**Bacillus subtilis yqjE – Uncharacterized protein YqjE**

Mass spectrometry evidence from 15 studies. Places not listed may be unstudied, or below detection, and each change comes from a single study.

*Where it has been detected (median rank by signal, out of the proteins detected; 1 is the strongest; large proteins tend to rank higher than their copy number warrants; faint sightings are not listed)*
- spores and germinating cells — no. 78 of 1500 (1 study)
- spores — no. 140 of 1500 (2 studies, 110 to 170)
- pellicle biofilm — no. 260 of 2500 (1 study)
- cultured cells — no. 250 of 1600 (9 studies, middle half 100 to 340)

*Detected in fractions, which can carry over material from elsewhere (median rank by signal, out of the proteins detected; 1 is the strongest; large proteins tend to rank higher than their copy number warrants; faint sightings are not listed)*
- cultured cells, soluble fraction — no. 170 of 1700 (1 study)
- cultured cells, cytosol — no. 180 of 930 (2 studies, 170 to 180)

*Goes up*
- pellicle biofilm of Bacillus subtilis NCIB 3610 | 20 h vs 8 h of biofilm growth | 1.7× (n=3)
- pellicle biofilm of Bacillus subtilis NCIB 3610 | 32 h vs 8 h of biofilm growth | 2.1× (n=3)